Title: FAM131B, Protein FAM131B, Homo sapiens

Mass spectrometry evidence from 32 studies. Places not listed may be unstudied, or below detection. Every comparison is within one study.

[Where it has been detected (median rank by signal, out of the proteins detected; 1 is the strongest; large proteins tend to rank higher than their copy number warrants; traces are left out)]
cerebellum | no. 1600 of 3700 (5 studies, 890 to 2500)
motor cortex | no. 1500 of 3000 (1 study)
entorhinal cortex | no. 2000 of 4800 (1 study)
perirhinal cortex | no. 2100 of 4900 (1 study)
premotor cortex | no. 1900 of 3700 (1 study)
white matter | no. 2700 of 6900 (1 study)
cerebral cortex | no. 2500 of 5600 (3 studies, 1900 to 3700)
prefrontal cortex | no. 3100 of 8500 (1 study)
temporal cortex | no. 2400 of 4800 (2 studies, 2000 to 2700)
CA1 region of hippocampus | no. 2900 of 5300 (1 study)
hippocampus | no. 2800 of 4700 (2 studies, 2500 to 3000)
hippocampal graft (Homo sapiens with Mus musculus) | no. 3700 of 7600 (1 study)
substantia nigra | no. 3500 of 5200 (1 study)
induced neurons | no. 4300 of 8000 (2 studies, 3100 to 5500)
stem cell-derived cerebral organoids | no. 3800 of 5600 (1 study)
telencephalic organoids | no. 3900 of 5900 (1 study)
22Rv1 cells | no. 4400 of 7300 (1 study)
cortical organoids | no. 4100 of 6100 (1 study)
iPSC-derived dopaminergic neurons | no. 5300 of 8800 (1 study)

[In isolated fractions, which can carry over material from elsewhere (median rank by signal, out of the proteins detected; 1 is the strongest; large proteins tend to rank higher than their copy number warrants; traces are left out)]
iPSC-derived motor neurons, synaptosomes | no. 990 of 3300 (1 study)
angular gyrus, sarkosyl-insoluble fraction | no. 2200 of 7500 (1 study)

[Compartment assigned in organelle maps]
plasma membrane | iNeurons

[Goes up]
14 days of differentiation (PBS) vs undifferentiated [human neural stem cells differentiated in culture for 14 days vs human neural stem cells in culture]: 3.9× (n=3)
Ngn2-induced neurons (18 days) vs hiPSCs [human hiPSC-derived Ngn2-induced neurons vs human hiPSCs]: 4.4× (n=2)
day 8 vs day 0 of neuronal differentiation [H9 human embryonic stem cells differentiating into induced neurons by NGN2 induction]: 1.4× (n=2)
day 10 vs day 0 of neuronal differentiation [H9 human embryonic stem cells differentiating into induced neurons by NGN2 induction]: 1.6× (n=2)
day 12 vs day 0 of neuronal differentiation [H9 human embryonic stem cells differentiating into induced neurons by NGN2 induction]: 1.8× (n=2)
day 7 of neuronal induction vs undifferentiated iPSCs [human iPSC-derived cells carrying doxycycline-inducible NGN2, cultured feeder-free]: 2.5× (n=3)
day 14 of neuronal induction vs undifferentiated iPSCs [human iPSC-derived cells carrying doxycycline-inducible NGN2, cultured feeder-free]: 3.2× (n=3)
PC3 prostate cancer cells vs benign RWPE-1 cells, both in MEM [human PC3 prostate cancer cells vs human RWPE-1 benign prostate epithelial cells]: quantified only in PC3 (n=3)

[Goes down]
day 1 vs day 0 of neuronal differentiation [H9 human embryonic stem cells differentiating into induced neurons by NGN2 induction]: 1.4× (n=2)
day 2 vs day 0 of neuronal differentiation [H9 human embryonic stem cells differentiating into induced neurons by NGN2 induction]: 1.7× (n=2)
day 4 vs day 0 of neuronal differentiation [H9 human embryonic stem cells differentiating into induced neurons by NGN2 induction]: 1.6× (n=2)

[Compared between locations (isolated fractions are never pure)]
density fraction 7 (mitochondria-enriched EVs) vs fraction 4 (endo-lysosomal-enriched EVs) [extracellular vesicles isolated by density gradient from postmortem brain tissue of individuals with Alzheimer's disease]: 1.8× lower (n=8)
isolated cerebral vessels vs bulk cortical tissue [cortical brain tissue of healthy adult humans]: 5.7× lower (n=4)

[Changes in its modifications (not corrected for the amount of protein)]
S102 phosphorylation (Q86XD5): 10% serum (10 min) vs untreated [human cardiac myocytes (HCM) in culture]: 72× higher (n=4)
S105 phosphorylation (Q86XD5): 10% serum (10 min) vs untreated [human cardiac myocytes (HCM) in culture]: 44× higher (n=4)
S117 phosphorylation (Q86XD5): 4 days vs 0 min of differentiation [human pluripotent stem cells differentiating into cerebral organoids]: 1.6× higher (n=4)
S313 phosphorylation (Q86XD5): 4 days vs 0 min of differentiation [human pluripotent stem cells differentiating into cerebral organoids]: 1.4× higher (n=4)
S47 phosphorylation (Q86XD5): 4 days vs 0 min of differentiation [human pluripotent stem cells differentiating into cerebral organoids]: 1.9× higher (n=4)